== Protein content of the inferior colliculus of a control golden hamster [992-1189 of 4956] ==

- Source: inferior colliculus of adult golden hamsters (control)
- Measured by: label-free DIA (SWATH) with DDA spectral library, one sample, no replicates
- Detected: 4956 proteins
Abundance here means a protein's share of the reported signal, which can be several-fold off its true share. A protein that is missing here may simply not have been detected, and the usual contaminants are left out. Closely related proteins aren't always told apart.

Prpsap2 (Phosphoribosyl pyrophosphate synthase-associated protein 2): 65 ppm; Dlg1 (Disks large homolog 1): 65 ppm; Cspg4 (Chondroitin sulfate proteoglycan 4): 65 ppm; Lin7a (Protein lin-7 homolog): 65 ppm; Nlgn2 (Neuroligin-2 isoform X1): 65 ppm; A0A3Q0DG34: 65 ppm; A0A3Q0DDN3: 65 ppm; Ilf2 (Interleukin enhancer-binding factor 2): 65 ppm; A0A3Q0CXJ1: 65 ppm; Rala (small monomeric GTPase): 65 ppm; Pdk2 (Protein-serine/threonine kinase): 65 ppm; A0A1U7QHT7: 65 ppm; A0A1U7QA21: 64 ppm; A0A1U8BS70: 64 ppm; A0A3Q0D994: 64 ppm; A0A3Q0CG12: 64 ppm; A0A3Q0CHY6: 64 ppm; Vps26a (Vacuolar protein sorting-associated protein 26A isoform X2): 64 ppm; A0A3Q0CZY9: 64 ppm.
Fgg (Fibrinogen gamma chain): 63 ppm; Acads (Short-chain specific acyl-CoA dehydrogenase, mitochondrial): 63 ppm; A0A3Q0D3Q7: 63 ppm; Rpl3 (Large ribosomal subunit protein uL3): 63 ppm; Ddah2 (N(G),N(G)-dimethylarginine dimethylaminohydrolase 2): 63 ppm; Sparcl1 (SPARC-like protein 1): 63 ppm; Uchl3 (Ubiquitin carboxyl-terminal hydrolase): 63 ppm; A0A3Q0DA11: 63 ppm; A0A3Q0D0M0: 63 ppm; Stoml2 (Stomatin-like protein 2, mitochondrial): 63 ppm; A0A3Q0CI87: 63 ppm; Gria2 (Glutamate receptor): 63 ppm; A0A3Q0D8D0: 62 ppm; Uso1 (General vesicular transport factor p115): 62 ppm; Crym (Ketimine reductase mu-crystallin): 62 ppm; Appl2 (DCC-interacting protein 13-beta): 62 ppm; A0A1U8BQH8: 62 ppm; Elp2 (Elongator complex protein 2): 62 ppm; A0A3Q0DBG9: 62 ppm.
Eef1b2 (Elongation factor 1-beta): 62 ppm; Scrn2 (Secernin-2): 62 ppm; Ruvbl2 (RuvB-like helicase): 61 ppm; Slc2a3 (Solute carrier family 2, facilitated glucose transporter member 3): 61 ppm; LOC101829080 (Aminopeptidase B): 61 ppm; Timm44 (Mitochondrial import inner membrane translocase subunit TIM44): 61 ppm; A0A3Q0DA30: 61 ppm; Mat2a (S-adenosylmethionine synthase): 61 ppm; Gstz1 (Maleylacetoacetate isomerase): 61 ppm; Snx1 (Sorting nexin-1): 61 ppm; A0A3Q0D3N9: 61 ppm; Pon2 (Paraoxonase): 60 ppm; Dpp3 (Dipeptidyl peptidase 3): 60 ppm; A0A3Q0CWS8: 60 ppm; LOC101843888 (NADPH--cytochrome P450 reductase): 60 ppm; Eif3l (Eukaryotic translation initiation factor 3 subunit L): 60 ppm; Dip2a (Disco-interacting protein 2 homolog A isoform X3): 60 ppm; Coro1b (Coronin): 60 ppm; Esyt1 (Extended synaptotagmin-1): 60 ppm.
A0A1U8C8Y8: 60 ppm; Dusp3 (Dual specificity protein phosphatase): 60 ppm; A0A3Q0CSF6: 60 ppm; Ube2m (NEDD8-conjugating enzyme UBC12): 60 ppm; Elavl1 (ELAV-like protein): 59 ppm; Map1lc3a (Microtubule-associated proteins 1A/1B light chain 3A): 59 ppm; Biognosys: 59 ppm; A0A3Q0D6F3: 59 ppm; Clu (Clusterin): 59 ppm; Pgm2l1 (Glucose 1,6-bisphosphate synthase): 59 ppm; A0A1U7RA50: 59 ppm; Ubqln1 (Ubiquilin-1 isoform X2): 59 ppm; akr (aldose reductase): 59 ppm; Vta1 (Vacuolar protein sorting-associated protein VTA1 homolog): 59 ppm; GNAS (Guanine nucleotide-binding protein G(s) subunit alpha): 59 ppm; LOC101831042 (protein-ribulosamine 3-kinase): 59 ppm; Ubxn6 (UBX domain-containing protein 6): 59 ppm; Abhd10 (Palmitoyl-protein thioesterase ABHD10, mitochondrial): 59 ppm; Ddost (Dolichyl-diphosphooligosaccharide--protein glycosyltransferase 48 kDa subunit): 59 ppm.
Pin1 (Peptidyl-prolyl cis-trans isomerase): 59 ppm; Xpo1 (Exportin-1): 59 ppm; Cops6 (COP9 signalosome complex subunit 6): 58 ppm; Eif2s1 (Eukaryotic translation initiation factor 2 subunit 1): 58 ppm; A0A3Q0CTE1: 58 ppm; Pitpnm1 (Membrane-associated phosphatidylinositol transfer protein 1 isoform X1): 58 ppm; Trappc12 (Trafficking protein particle complex subunit 12): 58 ppm; Anxa7 (Annexin): 58 ppm; LOC101829765 (GTP-binding nuclear protein Ran): 58 ppm; Psmb5 (Proteasome subunit beta): 58 ppm; A0A3Q0CKJ1: 58 ppm; A0A1U7R979: 58 ppm; Usp14 (Ubiquitin carboxyl-terminal hydrolase): 58 ppm; LOC101836945 (Oxysterol-binding protein): 57 ppm; A0A3Q0D3B6: 57 ppm; A0A3Q0CEQ3: 57 ppm; A0A3Q0D882: 57 ppm; Scamp1 (Secretory carrier-associated membrane protein): 57 ppm; A0A3Q0CT97: 57 ppm.
Anxa2 (Annexin): 57 ppm; Rab3gap2 (Rab3 GTPase-activating protein non-catalytic subunit isoform X1): 57 ppm; Nap1l4 (Nucleosome assembly protein 1-like 4 isoform X1): 57 ppm; Fermt2 (Fermitin family homolog 2 isoform X2): 57 ppm; Inpp4a (Inositol polyphosphate-4-phosphatase type I A): 57 ppm; Ruvbl1 (RuvB-like helicase): 57 ppm; Gabra1 (Gamma-aminobutyric acid receptor subunit alpha-1): 57 ppm; Myef2 (Myelin expression factor 2): 57 ppm; Ak4 (Adenylate kinase 4, mitochondrial): 57 ppm; A0A3Q0D4T8: 57 ppm; Kcnab2 (Voltage-gated potassium channel subunit beta-2): 56 ppm; Asah1 (Acid ceramidase): 56 ppm; A0A3Q0DBA9: 56 ppm; A0A1U8C416: 56 ppm; A0A3Q0CSF3: 56 ppm; Mmab (Corrinoid adenosyltransferase MMAB): 56 ppm; Lancl1 (Glutathione S-transferase LANCL1): 56 ppm; Gpr158 (Probable G-protein coupled receptor 158): 56 ppm; Phf24 (PHD finger protein 24 isoform X1): 56 ppm.
Psmd1 (26S proteasome non-ATPase regulatory subunit 1): 56 ppm; Trap1 (Heat shock protein 75 kDa, mitochondrial): 56 ppm; Txnrd1 (Thioredoxin reductase 1, cytoplasmic): 56 ppm; A0A1U8BGG4: 56 ppm; A0A1U7Q9D9: 56 ppm; Prps1 (Ribose-phosphate pyrophosphokinase 1): 56 ppm; A0A3Q0DEB6: 56 ppm; Calb1 (Calbindin): 56 ppm; Amt (Aminomethyltransferase): 56 ppm; A0A3Q0D389: 55 ppm; Lmna (Prelamin-A/C): 55 ppm; A0A3Q0D0T6: 55 ppm; A0A3Q0D4V8: 55 ppm; A0A1U7RGD1: 55 ppm; Hnrnpr (Heterogeneous nuclear ribonucleoprotein R isoform X2): 55 ppm; Nrxn3 (Neurexin-3): 55 ppm; A0A1U8CH73: 55 ppm; Htra2 (Serine protease HTRA2, mitochondrial): 55 ppm; Psme1 (Proteasome activator complex subunit 1): 55 ppm.
A0A1U8C630: 55 ppm; Stam (Signal transducing adapter molecule 1): 55 ppm; Gabrb2 (Gamma-aminobutyric acid receptor subunit beta-2): 55 ppm; A0A1U8CAD3: 54 ppm; Dmtn (Dematin): 54 ppm; Mat2b (Methionine adenosyltransferase 2 subunit beta): 54 ppm; Prpf19 (Pre-mRNA-processing factor 19): 54 ppm; A0A3Q0CN78: 54 ppm; Rpl23a (Large ribosomal subunit protein uL23): 54 ppm; Phpt1 (14 kDa phosphohistidine phosphatase): 54 ppm; Syngap1 (LOW QUALITY PROTEIN: ras/Rap GTPase-activating protein SynGAP): 54 ppm; A0A3Q0CUV9: 54 ppm; Rpl24 (Large ribosomal subunit protein eL24): 54 ppm; A0A3Q0CHK8: 54 ppm; Lcmt1 (Leucine carboxyl methyltransferase 1): 53 ppm; A0A3Q0CIA4: 53 ppm; Slc9a3r1 (Na(+)/H(+) exchange regulatory cofactor NHE-RF): 53 ppm; Hcn4 (LOW QUALITY PROTEIN: potassium/sodium hyperpolarization-activated cyclic nucleotide-gated channel 4): 53 ppm; Plcl1 (Phosphoinositide phospholipase C): 53 ppm.
Dync1li2 (Dynein light intermediate chain): 53 ppm; A0A1U7R233: 53 ppm; Galk1 (Galactokinase): 53 ppm; Gpr37l1 (G-protein coupled receptor 37-like 1): 53 ppm; Ass1 (Argininosuccinate synthase): 53 ppm; Baiap2 (BAR/IMD domain-containing adapter protein 2): 53 ppm; Mfn2 (Mitofusin-2): 53 ppm; Prrt2 (Proline-rich transmembrane protein 2): 52 ppm; A0A3Q0CKF0: 52 ppm; Dclk1 (Serine/threonine-protein kinase DCLK1): 52 ppm; Kcna2 (Potassium voltage-gated channel subfamily A member 2): 52 ppm; Rpl36 (60S ribosomal protein L36): 52 ppm; Gmps (GMP synthase [glutamine-hydrolyzing]): 52 ppm; Pgrmc1 (Membrane-associated progesterone receptor component 1): 52 ppm; A0A1U7R8T4: 52 ppm; Ca14 (carbonic anhydrase): 52 ppm; LOC101827926 (Serine-threonine kinase receptor-associated protein): 52 ppm; Grb2 (Growth factor receptor-bound protein 2): 52 ppm; Gabarapl2 (Gamma-aminobutyric acid receptor-associated protein-like 2): 52 ppm.
Rabggta (Geranylgeranyl transferase type-2 subunit alpha): 52 ppm; A0A3Q0D2D3: 52 ppm; A0A3Q0DER1: 52 ppm; Gnai3 (Guanine nucleotide-binding protein G(I) subunit alpha-3): 52 ppm; Micos13 (MICOS complex subunit MIC13): 52 ppm; Rpl10a (Ribosomal protein): 52 ppm; Sord (Sorbitol dehydrogenase): 52 ppm; A0A1U7QLR6: 52 ppm; A0A3Q0D402: 51 ppm; A0A1U7QP87: 51 ppm; Hint2 (Histidine triad nucleotide-binding protein 2, mitochondrial): 51 ppm; Ech1 (Delta(3,5)-Delta(2,4)-dienoyl-CoA isomerase, mitochondrial): 51 ppm; A0A3Q0CDJ7: 51 ppm; Lin7c (Protein lin-7 homolog): 51 ppm; Epdr1 (Mammalian ependymin-related protein 1): 51 ppm; Rnh1 (Ribonuclease inhibitor): 51 ppm; A0A3Q0D5S3: 51 ppm; Cpe (Carboxypeptidase E): 50 ppm; Crkl (Crk-like protein): 50 ppm.
Gucy1b1 (Guanylate cyclase soluble subunit beta-1): 50 ppm; Txnl1 (Thioredoxin-like protein 1): 50 ppm; Epn1 (Epsin-1 isoform X1): 50 ppm; Mut (Methylmalonyl-CoA mutase, mitochondrial): 50 ppm; A0A1U7QL74: 50 ppm; Pcbp3 (Poly(RC)-binding protein 3 isoform X3): 50 ppm; Asl (Argininosuccinate lyase): 50 ppm; Pycr2 (Pyrroline-5-carboxylate reductase): 50 ppm.